# Chlorocebus sabaeus PML Promyelocytic leukemia

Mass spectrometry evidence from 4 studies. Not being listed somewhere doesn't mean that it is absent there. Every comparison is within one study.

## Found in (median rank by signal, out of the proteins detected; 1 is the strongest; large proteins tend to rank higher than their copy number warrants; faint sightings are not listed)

- Vero E6 cells (Chlorocebus sabaeus with Severe acute respiratory syndrome coronavirus 2) | no. 1400 of 4400 (3 studies, 1100 to 3600)
- Vero E6 cells | no. 2600 of 5100 (2 studies, 1300 to 3800)
- COS-7 cells | no. 3900 of 7900 (1 study)